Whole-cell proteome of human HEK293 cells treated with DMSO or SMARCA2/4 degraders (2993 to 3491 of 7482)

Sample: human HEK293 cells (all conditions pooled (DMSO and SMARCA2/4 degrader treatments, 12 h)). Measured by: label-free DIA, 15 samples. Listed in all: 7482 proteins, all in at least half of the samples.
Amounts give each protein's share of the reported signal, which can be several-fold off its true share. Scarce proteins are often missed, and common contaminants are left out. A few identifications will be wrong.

symbol,amount (ppm),detected in
NOP14,45,15/15
TPP2,45,15/15
MTARC2,45,15/15
HEXIM1,45,15/15
DPY19L3,45,15/15
ALG11,45,15/15
HEBP1,45,15/15
DDX28,45,15/15
PAPSS2,45,15/15
NIFK,45,15/15
TXNRD2,45,15/15
MED23,45,15/15
ILKAP,45,15/15
CCDC12,45,13/15
STAT1,45,15/15
PIGU,45,13/15
INTS2,45,15/15
EPDR1,45,15/15
DPAGT1,45,15/15
HTATIP2,45,15/15
TOMM34,45,15/15
PIP5K1A,45,15/15
TOR2A,45,12/15
POLR2L,45,14/15
IST1,44,15/15
KIF14,44,15/15
TOE1,44,15/15
BCS1L,44,15/15
CTBP1,44,15/15
PELO,44,15/15
SPG21,44,15/15
HPCAL1,44,15/15
HMOX1,44,15/15
PEX11B,44,15/15
PALM2AKAP2,44,15/15
HMGCL,44,15/15
GATA6,44,15/15
CYBC1,44,15/15
ADD3,44,15/15
MCL1,44,15/15
RANBP3,44,15/15
RAD18,44,15/15
PGM2L1,44,15/15
MLLT11,44,15/15
DCTN3,44,15/15
PEX1,44,15/15
ZDHHC17,44,15/15
YAP1,44,15/15
QNG1,44,15/15
POLR2F,44,15/15
MCUR1,44,15/15
RPRD2,44,15/15
NBAS,44,15/15
HMGCR,44,15/15
RABAC1,44,15/15
NUSAP1,44,15/15
PSMG2,44,15/15
ZMYM4,44,15/15
ARPC1B,44,15/15
GTF2F2,44,15/15
ELOVL4,44,13/15
KPNA1,44,15/15
MAP1S,44,15/15
NAA25,44,15/15
PRIM1,44,15/15
TM9SF1,44,15/15
SLC39A14,44,15/15
SPPL2A,44,15/15
RBFOX2,44,15/15
SAP30,44,12/15
KLC4,44,15/15
CCDC18,44,14/15
PDK2,44,15/15
PKP4,44,15/15
P3H3,43,15/15
UBLCP1,43,15/15
PTPN2,43,15/15
HEATR3,43,15/15
PALLD,43,15/15
SORD,43,15/15
METTL9,43,15/15
DNAJC16,43,15/15
SKIC2,43,15/15
RAB4B,43,15/15
GPT2,43,15/15
YBEY,43,15/15
CCDC50,43,15/15
PIP4K2C,43,15/15
KIF11,43,15/15
KCTD12,43,15/15
TEAD1,43,15/15
RAP2A,43,14/15
INTS1,43,15/15
AFF4,43,15/15
PTDSS1,43,15/15
CHD7,43,15/15
ATP6V1D,43,15/15
ZDHHC20,43,15/15
IPO8,43,15/15
ORC5,43,15/15
CDC16,43,15/15
STRN4,43,15/15
VPS25,43,15/15
NACC1,43,15/15
SLC38A1,43,15/15
UQCC2,43,15/15
TRUB1,43,15/15
RPP14,43,15/15
ARL15,43,15/15
DHX37,43,15/15
GPX1,43,15/15
ATAD2,43,15/15
TOM1L2,43,15/15
SH3GLB1,43,15/15
PPP6C,43,15/15
SLC12A4,43,15/15
PRKAA1,42,15/15
CMC2,42,15/15
BRD1,42,15/15
NDUFAF7,42,15/15
AKT2,42,15/15
DNAJC25,42,15/15
DHODH,42,15/15
RBM19,42,15/15
BOP1,42,15/15
UQCC3,42,15/15
DNAAF5,42,15/15
MOSPD2,42,15/15
REEP4,42,15/15
OS9,42,15/15
XXYLT1,42,15/15
SDHAF3,42,15/15
MBLAC2,42,15/15
MFSD10,42,15/15
MED1,42,15/15
LGALS1,42,15/15
ETHE1,42,15/15
MPG,42,15/15
PAK1IP1,42,15/15
COL4A2,42,15/15
PSME4,42,15/15
TIMMDC1,42,15/15
C8orf33,42,15/15
THYN1,42,15/15
RETSAT,42,15/15
RHOC,42,13/15
UGT8,42,15/15
AKAP8L,42,15/15
BRD8,42,15/15
ATP6V1C1,42,15/15
PTMS,42,15/15
PPID,42,15/15
XPOT,42,15/15
LTN1,42,15/15
MAOA,42,15/15
KCT2,42,15/15
TMEM209,42,15/15
PDXP,42,15/15
VPS45,42,15/15
PPP1R7,42,15/15
MAPRE2,42,15/15
NUDCD2,42,15/15
EMC9,42,13/15
PCK2,42,15/15
CNBP,42,15/15
MLYCD,41,15/15
SLMAP,41,15/15
GEMIN8,41,15/15
EFHD1,41,15/15
UBL4A,41,15/15
ITGA3,41,15/15
SLC39A10,41,15/15
RBMX2,41,15/15
DDI2,41,15/15
CPT1A,41,15/15
NOL11,41,15/15
INSR,41,15/15
MT-ND5,41,15/15
IGBP1,41,15/15
ESD,41,15/15
DCUN1D5,41,15/15
KIFC1,41,15/15
TERF2,41,15/15
RACGAP1,41,15/15
GCA,41,13/15
RPS6KA3,41,15/15
FAM20B,41,15/15
RNF167,41,15/15
PLAA,41,15/15
POLR2G,41,15/15
NFYC,41,15/15
NUBP1,41,15/15
PARN,41,15/15
CPSF4,41,15/15
HDHD3,41,15/15
TELO2,41,15/15
RAB3GAP2,41,15/15
PSMD5,41,15/15
GTPBP6,41,15/15
COQ3,41,15/15
DIP2B,41,15/15
MRS2,41,15/15
TOPBP1,41,15/15
PTP4A1,41,15/15
ATP6V1H,41,15/15
ZC3H4,41,15/15
ARID1A,41,15/15
SBF1,41,15/15
PHF10,41,15/15
WDR26,40,15/15
PSMD9,40,15/15
STBD1,40,15/15
RBM41,40,12/15
SMARCD1,40,15/15
CHST14,40,15/15
GSTM3,40,15/15
CLN6,40,15/15
UBR4,40,15/15
GPD1L,40,15/15
GABARAPL2,40,15/15
DHX33,40,15/15
UTP4,40,15/15
ABCC4,40,15/15
DNASE2,40,15/15
GBA2,40,15/15
SYNE1,40,15/15
NLN,40,15/15
PRPS1,40,15/15
RPL26L1,40,14/15
LIMS1,40,15/15
RBM26,40,15/15
MECP2,40,15/15
MACROD1,40,15/15
SPRYD7,40,15/15
CACNA2D1,40,15/15
PALS1,40,15/15
PPP1R8,40,15/15
DHX38,40,15/15
ZMYND8,40,15/15
PMM2,40,15/15
TREMBL:Q1RMK2,40,15/15
PCDH7,40,15/15
HERC5,40,15/15
DLGAP5,40,15/15
IMP3,40,15/15
COQ5,40,15/15
LPGAT1,40,15/15
MAFK,40,15/15
SGSH,40,15/15
TNFRSF10B,40,15/15
PAM,40,15/15
REXO4,40,15/15
INTS3,40,15/15
SLFN11,40,15/15
NAGK,40,15/15
BMS1,40,15/15
DIS3,40,15/15
ANO6,40,15/15
HINT3,40,15/15
RRP9,40,15/15
NCEH1,40,15/15
ABHD11,40,15/15
ANLN,40,15/15
MEST,40,11/15
IMP4,40,15/15
MEAK7,40,15/15
THG1L,40,15/15
WDR12,40,15/15
NEURL4,40,15/15
FN3KRP,40,15/15
BMI1,40,15/15
L2HGDH,40,15/15
FERMT2,40,15/15
RBM6,39,15/15
ITPR2,39,15/15
EXOC8,39,15/15
EXOC5,39,15/15
RBM27,39,15/15
ADPRS,39,15/15
RTN2,39,15/15
UBE2E2,39,15/15
TTC13,39,15/15
NUP42,39,15/15
NUDCD1,39,15/15
ATL1,39,15/15
RBMS1,39,13/15
JUN,39,15/15
UMPS,39,15/15
EPN1,39,15/15
RNF40,39,15/15
STIM2,39,15/15
DHRS13,39,15/15
MECR,39,15/15
PAPSS1,39,15/15
RANBP6,39,15/15
SNIP1,39,15/15
CAMLG,39,15/15
MCMBP,39,15/15
PI4KA,39,15/15
CLGN,39,15/15
SPTBN2,39,15/15
CLK2,39,15/15
NDUFV3,39,15/15
MBD3,39,15/15
SLC27A3,39,15/15
TAP1,39,15/15
OSTM1,39,15/15
RTN4IP1,39,15/15
LRRFIP1,39,15/15
TFB2M,39,15/15
WARS2,39,15/15
ADI1,39,15/15
ISCA1,39,15/15
ARID1B,39,15/15
THOP1,39,15/15
CDV3,39,15/15
PPP4R1,39,15/15
PANX1,38,14/15
TLCD3A,38,15/15
SRBD1,38,15/15
OTULINL,38,15/15
HIP1,38,15/15
ANK2,38,15/15
WAPL,38,15/15
RNF185,38,15/15
TP53BP1,38,15/15
NT5DC1,38,15/15
TMEM131,38,15/15
SLC37A4,38,15/15
FBXL20,38,15/15
SLC44A1,38,15/15
ARL6IP4,38,15/15
ST7,38,15/15
SHMT1,38,15/15
ZFP91,38,15/15
CSRP1,38,15/15
DAGLB,38,15/15
GPC4,38,15/15
CGGBP1,38,15/15
SLC38A10,38,15/15
SAP130,38,15/15
PRIM2,38,15/15
ESF1,38,15/15
RAB11FIP5,38,15/15
REEP3,38,15/15
MYCBP,38,15/15
EXOC7,38,15/15
MGA,38,15/15
MT-ND2,38,11/15
CNOT2,38,15/15
LEO1,38,15/15
KDELR1,38,15/15
PCCB,38,15/15
TMEM259,38,14/15
UBIAD1,38,15/15
SPECC1,38,15/15
CFDP1,38,15/15
TNFRSF10A,38,15/15
SUMF1,38,15/15
GMPPB,38,15/15
DNAJC30,38,15/15
YRDC,38,15/15
TXNDC15,38,15/15
POP1,38,15/15
EXOC3,38,15/15
ANKRD52,38,14/15
ARID2,38,15/15
CA2,37,15/15
CDK4,37,15/15
DMAC2,37,15/15
UBE2Z,37,15/15
NRDC,37,15/15
MBD2,37,15/15
UBFD1,37,15/15
KATNA1,37,15/15
TAGLN,37,15/15
TAF9B,37,15/15
ARSA,37,15/15
MED6,37,15/15
OSBPL11,37,15/15
HECTD1,37,15/15
UVRAG,37,15/15
VKORC1,37,15/15
SMIM26,37,14/15
RBM45,37,15/15
ELOVL5,37,15/15
PCDHGB5,37,15/15
ZW10,37,15/15
PLXNA1,37,15/15
XPO7,37,15/15
IMPA1,37,15/15
HSD17B8,37,15/15
RNF20,37,15/15
RWDD1,37,15/15
PIP4K2A,37,15/15
IPO9,37,15/15
SH3GLB2,37,15/15
PHC1,37,15/15
XRN1,37,15/15
RPUSD3,37,15/15
FADS1,37,15/15
CCDC59,37,15/15
POLA2,37,15/15
CERS5,37,15/15
ADGRL2,37,15/15
ECSIT,37,15/15
HSD17B11,37,15/15
CNOT10,37,15/15
ANAPC5,37,15/15
LIG1,37,15/15
ROCK2,37,15/15
LRRC40,37,15/15
GOLGA1,37,15/15
GOSR2,37,15/15
TMEM177,37,13/15
NAGA,37,15/15
MBD1,37,15/15
PFKM,37,15/15
TK1,37,15/15
ELAVL2,37,15/15
WASL,37,15/15
POGLUT1,37,15/15
RAB3GAP1,37,15/15
EHD3,37,15/15
NXN,36,15/15
PLPBP,36,15/15
B4GALT1,36,13/15
THUMPD1,36,15/15
TRMT2A,36,15/15
NEMF,36,15/15
CHCHD6,36,15/15
TAF5,36,15/15
PLCB3,36,15/15
ADISSP,36,14/15
MTHFS,36,15/15
SHTN1,36,15/15
ANKRD46,36,15/15
PIGG,36,15/15
BAG3,36,15/15
NDC80,36,15/15
LIPA,36,13/15
BCAM,36,15/15
NUDT1,36,15/15
BLVRB,36,15/15
DNAAF10,36,15/15
MFSD1,36,15/15
EXT2,36,15/15
MTOR,36,15/15
TIMM10,36,15/15
IGFBP2,36,15/15
URI1,36,15/15
ARIH1,36,15/15
VARS2,36,15/15
PNKP,36,15/15
PRKRA,36,15/15
SLC35B1,36,14/15
PPP4R3A,36,15/15
DAPK3,36,15/15
FAM241B,36,15/15
SMIM12,36,15/15
CETN2,36,15/15
C9orf78,36,15/15
UBAP2,36,15/15
NXPH4,36,15/15
ZNRD2,36,14/15
ALG3,36,15/15
PIGO,36,15/15
STRIP1,36,15/15
PAK4,36,15/15
KMT2B,36,15/15
TNRC6B,36,15/15
TYSND1,35,15/15
GTF2F1,35,15/15
COLGALT2,35,13/15
CD320,35,15/15
CMSS1,35,15/15
VWA8,35,15/15
SULT1A1,35,15/15
ZC3H7B,35,15/15
RCOR1,35,15/15
SPTY2D1,35,15/15
FOXRED2,35,15/15
SV2A,35,15/15
AGL,35,15/15
LRBA,35,15/15
ABRAXAS2,35,15/15
AGA,35,15/15
NBN,35,15/15
MARK2,35,15/15
EFNB1,35,15/15
TUBAL3,35,11/15
IRF2BP2,35,15/15
NOA1,35,15/15
C1GALT1,35,15/15
BET1L,35,15/15
MBNL1,35,15/15
EDEM3,35,15/15
BICD2,35,15/15
P3H4,35,15/15